Mus musculus H1-4 Histone H1.4 (entries 1 to 205 of 617)

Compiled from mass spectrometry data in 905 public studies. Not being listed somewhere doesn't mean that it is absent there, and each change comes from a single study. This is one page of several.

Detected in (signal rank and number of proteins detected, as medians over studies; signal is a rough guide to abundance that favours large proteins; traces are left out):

- hepatoma cells [no. 2 of 8600 (1 study)]
- peritoneal exudate cells [no. 5 of 4700 (1 study)]
- bone marrow pro/pre-B cells [no. 5 of 4200 (1 study)]
- spleen B cells [no. 8 of 5900 (2 studies)]
- splenic marginal zone B cells [no. 8 of 4900 (1 study)]
- marginal zone B cells [no. 8 of 4900 (1 study)]
- B cells [no. 9 of 6000 (3 studies, 8 to 4700)]
- kidney glomerulus [no. 11 of 8800 (1 study)]
- leukemia stem cells [no. 10 of 6100 (2 studies, 8 to 12)]
- hematopoietic progenitor cells [no. 13 of 6600 (1 study)]
- intestine [no. 14 of 7600 (3 studies, 10 to 160)]
- naive CD8+ T cells [no. 12 of 4700 (2 studies, 3 to 21)]
- splenic red pulp macrophages [no. 14 of 6400 (1 study)]
- neural retina [no. 14 of 6200 (2 studies, 9 to 20)]
- kidney cortex [no. 8 of 1800 (1 study)]
- kidney abscess (Mus musculus with Staphylococcus aureus) [no. 9 of 2100 (1 study)]
- lung neutrophils [no. 12 of 4000 (2 studies, 9 to 16)]
- spinal cord macrophages [no. 19 of 8400 (1 study)]
- abscess interface (Mus musculus with Staphylococcus aureus) [no. 10 of 2200 (1 study)]
- cecal submucosal edema [no. 10 of 2100 (1 study)]
- mast cells [no. 18 of 6600 (1 study)]
- Neuro-2a cells [no. 16 of 5200 (4 studies, 6 to 64)]
- paw skin [no. 20 of 6900 (2 studies, 19 to 21)]
- thymus [no. 22 of 7900 (2 studies, 11 to 33)]
- pelvis [no. 20 of 6100 (1 study)]
- intestinal epithelial cells [no. 22 of 7300 (1 study)]
- preMegE bone marrow progenitors [no. 17 of 4200 (1 study)]
- Paneth cells [no. 19 of 4600 (1 study)]
- bone marrow stromal cells [no. 8 of 800 (1 study)]
- blood myeloid cells [no. 22 of 6000 (1 study)]
- mesangial cells [no. 17 of 3500 (1 study)]
- lung endothelial cells [no. 9 of 900 (1 study)]
- Paneth cells (Mus musculus with Salmonella enterica) [no. 21 of 4600 (1 study)]
- Pfa1 cells [no. 20 of 4100 (1 study)]
- small intestine epithelium [no. 21 of 4200 (2 studies, 12 to 30)]
- calvaria [no. 22 of 4600 (1 study)]
- bone marrow neutrophils [no. 21 of 4000 (3 studies, 8 to 81)]
- lineage-negative bone marrow cells [no. 21 of 4000 (1 study)]
- large intestine [no. 29 of 7300 (1 study)]
- natural killer cells [no. 23 of 4600 (2 studies, 19 to 27)]
- stomach [no. 30 of 7700 (3 studies, 22 to 69)]
- gonadal adipose tissue [no. 28 of 6400 (1 study)]
- forearm bone [no. 28 of 6400 (1 study)]
- macrophages [no. 27 of 5500 (2 studies, 25 to 29)]
- glomerulus [no. 24 of 4200 (5 studies, 7 to 1200)]
- brain endothelial cells [no. 21 of 3100 (7 studies, 1 to 220)]
- γδT17 cells [no. 30 of 6100 (1 study)]
- bone marrow [no. 20 of 2600 (5 studies, 9 to 140)]
- pancreatic cancer cells [no. 33 of 7100 (1 study)]
- tail tendon [no. 20 of 2300 (1 study)]
- heart endothelial cells [no. 12 of 820 (1 study)]
- MIN6 cells [no. 39 of 8300 (1 study)]
- spleen [no. 35 of 6600 (11 studies, middle half 16 to 53)]
- cerebellum [no. 26 of 3600 (11 studies, middle half 18 to 170)]
- splenic CD4+ T cells [no. 18 of 1700 (1 study)]
- pluripotent stem cells [no. 37 of 7000 (1 study)]
- glomerular endothelial cells [no. 29 of 4000 (1 study)]
- Pfa1 embryonic fibroblasts [no. 21 of 1900 (1 study)]
- skin [no. 25 of 2700 (3 studies, 19 to 180)]
- peritoneal macrophages [no. 40 of 6800 (1 study)]
- microglia [no. 36 of 5600 (10 studies, middle half 14 to 73)]
- MEF cells [no. 36 of 5100 (1 study)]
- intestinal crypts [no. 32 of 3800 (2 studies, 12 to 51)]
- nucleus pulposus [no. 36 of 4300 (1 study)]
- circle of Willis [no. 35 of 4000 (1 study)]
- skeletal muscle endothelial cells [no. 16 of 810 (1 study)]
- cardiac outflow tract [no. 46 of 6200 (1 study)]
- blood basophils [no. 36 of 3700 (1 study)]
- colon crypt stem cells [no. 24 of 1600 (1 study)]
- lung [no. 44 of 5400 (20 studies, middle half 19 to 320)]
- cultured microglia [no. 53 of 7000 (1 study)]
- sciatic nerve [no. 52 of 6700 (4 studies, 34 to 200)]
- cytotoxic T cells [no. 53 of 6600 (5 studies, 46 to 140)]
- intestinal dendritic cells [no. 16 of 580 (1 study)]
- preCFU-E bone marrow progenitors [no. 45 of 4400 (1 study)]
- glomeruli [no. 69 of 9700 (1 study)]
- gonadal white adipocytes [no. 62 of 7600 (1 study)]
- colon absorptive progenitor cells [no. 29 of 1600 (1 study)]
- forebrain excitatory neurons [no. 49 of 4700 (1 study)]
- sublingual gland [no. 45 of 3900 (1 study)]
- ear dermis [no. 33 of 2000 (1 study)]
- subcutaneous white adipose tissue [no. 60 of 6100 (3 studies, 38 to 370)]
- IMG microglial cells [no. 68 of 7700 (2 studies, 59 to 77)]
- intestinal organoids [no. 53 of 4600 (3 studies, 30 to 130)]
- colon enterocytes [no. 32 of 1500 (1 study)]
- cortical cultures [no. 43 of 2700 (2 studies, 9 to 77)]
- activated B cells [no. 74 of 7800 (2 studies, 19 to 130)]
- C2C12 cells [no. 66 of 6100 (2 studies, 25 to 110)]
- small intestine [no. 65 of 5200 (3 studies, 22 to 110)]
- AML12 cells [no. 58 of 4100 (3 studies, 39 to 770)]
- colon secretory progenitor cells [no. 31 of 1100 (1 study)]
- adipose tissue [no. 75 of 6500 (1 study)]
- cancer-associated fibroblasts [no. 70 of 5500 (1 study)]
- back skin dermis [no. 43 of 1900 (1 study)]
- kidney medullary cells [no. 66 of 4200 (1 study)]
- mIMCD-3 cells [no. 72 of 5100 (2 studies, 46 to 99)]
- bone marrow monocytes [no. 67 of 4100 (1 study)]
- induced regulatory T cells [no. 65 of 3800 (1 study)]
- pancreatic islets [no. 80 of 5500 (7 studies, 5 to 440)]
- retina [no. 60 of 3100 (15 studies, middle half 7 to 400)]
- peritoneal mast cells [no. 75 of 4700 (1 study)]
- visceral adipose tissue [no. 88 of 6300 (2 studies, 81 to 94)]
- kidney tubules [no. 86 of 6100 (2 studies, 35 to 140)]
- immortalized macrophages [no. 66 of 3400 (2 studies, 60 to 73)]
- lung adenocarcinoma cells [no. 85 of 5500 (1 study)]
- Hoxb8-derived neutrophils [no. 72 of 3900 (1 study)]
- tenocytes [no. 92 of 6200 (1 study)]
- hematopoietic stem cells [no. 47 of 1500 (3 studies, 4 to 210)]
- naive CD4+ T cells [no. 58 of 2300 (2 studies, 7 to 110)]
- Hoxb8 progenitor cells [no. 85 of 4800 (1 study)]
- embryonic cerebral cortex [no. 100 of 6200 (2 studies, 50 to 150)]
- pancreatic epithelial cells [no. 94 of 5400 (1 study)]
- cortical thymic epithelial cells [no. 71 of 2900 (1 study)]
- suprachiasmatic nucleus [no. 51 of 1500 (1 study)]
- EpH4 cells [no. 56 of 1800 (1 study)]
- femur [no. 82 of 3700 (2 studies, 31 to 130)]
- RIL-175 cells [no. 59 of 1900 (1 study)]
- J774A.1 cells (Mus musculus with Mycobacterium smegmatis) [no. 28 of 390 (1 study)]
- pancreas [no. 120 of 7400 (2 studies, 62 to 180)]
- cortical cultures (Mus musculus with Human alphaherpesvirus 1) [no. 93 of 4100 (1 study)]
- granulosa cells [no. 84 of 3200 (1 study)]
- colon tuft cells [no. 43 of 830 (1 study)]
- CGR8 cells [no. 120 of 6000 (1 study)]
- CD8+ T cells [no. 130 of 6500 (15 studies, middle half 40 to 300)]
- mini-oocytes [no. 130 of 6000 (1 study)]
- liver-recruited macrophages [no. 120 of 4600 (1 study)]
- colon [no. 100 of 3300 (10 studies, middle half 39 to 190)]
- colon (Mus musculus with Citrobacter rodentium) [no. 120 of 4700 (1 study)]
- Hepa 1-6 cells [no. 160 of 7800 (1 study)]
- aorta [no. 94 of 2800 (6 studies, 36 to 260)]
- bone marrow myeloid cells [no. 31 of 300 (1 study)]
- 3T3-L1 adipocytes [no. 98 of 3000 (1 study)]
- kidney [no. 130 of 5200 (24 studies, middle half 62 to 630)]
- LSK hematopoietic stem and progenitor cells [no. 74 of 1500 (1 study)]
- ileum (Mus musculus with Schistosoma mansoni) [no. 64 of 1100 (1 study)]
- bEnd.3 cells [no. 140 of 5300 (2 studies, 52 to 240)]
- NIH-3T3 cells [no. 130 of 4100 (10 studies, middle half 49 to 310)]
- RAW264.7 cells [no. 150 of 4900 (5 studies, 16 to 250)]
- brown adipose tissue [no. 140 of 4300 (11 studies, middle half 120 to 290)]
- aortic root [no. 110 of 2400 (1 study)]
- ileum [no. 87 of 1600 (3 studies, 61 to 320)]
- retinal progenitor cells [no. 150 of 4700 (1 study)]
- pancreatic cancer organoids [no. 160 of 5100 (1 study)]
- bone marrow-derived dendritic cells [no. 120 of 2900 (2 studies, 19 to 220)]
- prostate [no. 120 of 3100 (2 studies, 110 to 140)]
- muscle stem cells [no. 170 of 5900 (2 studies, 19 to 320)]
- embryonic fibroblasts [no. 150 of 4500 (24 studies, middle half 30 to 410)]
- T-cell blasts [no. 150 of 4100 (1 study)]
- cardiac endothelial cells [no. 110 of 2100 (1 study)]
- fetal liver HSPCs [no. 140 of 3800 (1 study)]
- colon epithelial cells [no. 160 of 4700 (5 studies, 75 to 2000)]
- bone marrow-derived macrophages (Mus musculus with Mycobacterium avium) [no. 110 of 2100 (1 study)]
- dentate gyrus [no. 160 of 3800 (2 studies, 45 to 270)]
- hepatocytes [no. 160 of 3900 (5 studies, 2 to 590)]
- cecum [no. 170 of 4200 (1 study)]
- midbrain [no. 190 of 5100 (1 study)]
- subcutaneous adipose tissue [no. 210 of 6200 (2 studies, 110 to 310)]
- MC3T3 cells [no. 60 of 480 (1 study)]
- RAW264.7 cells (Mus musculus with Streptococcus suis) [no. 150 of 2800 (1 study)]
- head [no. 220 of 5800 (1 study)]
- thoracic aorta [no. 190 of 4400 (2 studies, 61 to 320)]
- GT1-7 cells [no. 180 of 3700 (1 study)]
- BMA3.1A7 cells [no. 220 of 5500 (1 study)]
- Y1 cells [no. 170 of 3400 (1 study)]
- gastric epithelial cells [no. 200 of 4400 (1 study)]
- LM3 cells [no. 230 of 5800 (1 study)]
- Th17 cells [no. 210 of 4600 (2 studies, 44 to 370)]
- neuroblastoma tumor [no. 280 of 8200 (2 studies, 230 to 320)]
- lung tumor-derived cells [no. 130 of 1800 (1 study)]
- submandibular gland [no. 190 of 3900 (1 study)]
- J774A.1 cells [no. 180 of 3200 (2 studies, 23 to 330)]
- pancreatic beta cells [no. 160 of 2700 (2 studies, 10 to 320)]
- colonic mucus [no. 130 of 1500 (1 study)]
- primary myoblasts [no. 240 of 5000 (2 studies, 230 to 240)]
- mammary xenograft tumor (Homo sapiens with Mus musculus) [no. 310 of 8100 (1 study)]
- AML cells [no. 260 of 5600 (1 study)]
- cultured hippocampal neurons [no. 230 of 4400 (1 study)]
- spinal cord [no. 200 of 3300 (6 studies, 60 to 960)]
- forepaw [no. 220 of 3500 (1 study)]
- dorsal root ganglion [no. 320 of 7900 (3 studies, 63 to 2000)]
- anterior presomitic mesoderm [no. 320 of 7500 (1 study)]
- C2C12 myotubes [no. 230 of 3800 (3 studies, 110 to 260)]
- liver endothelial cells [no. 240 of 4100 (1 study)]
- skin fibroblasts [no. 270 of 5400 (1 study)]
- Hoxb8-derived macrophages [no. 270 of 5100 (2 studies, 26 to 510)]
- cortical neurons [no. 260 of 4900 (9 studies, middle half 42 to 550)]
- spinal cord stem cell cultures [no. 260 of 4900 (1 study)]
- preosteoclasts [no. 280 of 5600 (1 study)]
- embryonic stem cells [no. 270 of 4900 (23 studies, middle half 96 to 430)]
- Hoxb8-FL cells [no. 200 of 2600 (1 study)]
- skeletal muscle [no. 220 of 3300 (15 studies, middle half 130 to 520)]
- CD4+ T cells [no. 300 of 6100 (9 studies, middle half 110 to 530)]
- posterior presomitic mesoderm [no. 340 of 7400 (1 study)]
- trachea [no. 140 of 1300 (1 study)]
- liver [no. 260 of 4500 (92 studies, middle half 92 to 640)]
- proximal colon [no. 310 of 5900 (1 study)]
- primary neurons [no. 290 of 5000 (2 studies, 210 to 370)]
- soleus muscle [no. 240 of 3300 (8 studies, middle half 190 to 300)]
- osteoclasts [no. 240 of 3400 (1 study)]
- fibroblasts [no. 330 of 6400 (2 studies, 75 to 590)]
- epididymal white adipose tissue [no. 290 of 4800 (5 studies, 180 to 2700)]
- cortical projection neurons [no. 160 of 1400 (1 study)]
- kidney (Mus musculus with Mouse kidney parvovirus) [no. 190 of 2100 (1 study)]
- tendon [no. 150 of 1200 (2 studies, 130 to 170)]
- neural progenitor cells [no. 210 of 2400 (3 studies, 17 to 1000)]